== Danio rerio kars (Lysine--tRNA ligase) ==

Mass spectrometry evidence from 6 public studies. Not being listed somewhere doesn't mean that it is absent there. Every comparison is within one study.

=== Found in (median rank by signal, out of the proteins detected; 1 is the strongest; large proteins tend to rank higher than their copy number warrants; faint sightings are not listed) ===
* larva	no. 550 of 3700 (2 studies, 280 to 820)
* ventricle	no. 660 of 5000 (1 study)
* atrium	no. 790 of 5300 (1 study)
* embryo	no. 1100 of 7700 (1 study)
* larval trunk	no. 1400 of 5700 (1 study)
* endothelial cells	no. 900 of 2000 (1 study)